## PF3D7_0217800 40S ribosomal protein S26, Plasmodium falciparum

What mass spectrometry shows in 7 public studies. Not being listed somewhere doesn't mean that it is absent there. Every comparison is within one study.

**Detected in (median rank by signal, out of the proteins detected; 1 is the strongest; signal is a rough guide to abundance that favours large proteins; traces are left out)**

- gametocytes; #120 of 4300 (1 study)
- asexual blood stage (Plasmodium falciparum with Homo sapiens); #150 of 5900 (1 study)
- cultured cells; #580 of 3500 (3 studies, 150 to 640)
- cultured cells (Plasmodium falciparum with Homo sapiens); #820 of 2500 (1 study)
- stage V gametocytes; #1100 of 2300 (1 study)

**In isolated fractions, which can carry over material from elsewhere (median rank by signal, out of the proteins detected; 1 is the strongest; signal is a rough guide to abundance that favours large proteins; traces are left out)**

- gametocytes, 25-35% sucrose fraction; #340 of 1600 (1 study)
- gametocytes, 45-60% sucrose fraction; #360 of 1700 (1 study)
- gametocytes, 35-45% sucrose fraction; #400 of 1700 (1 study)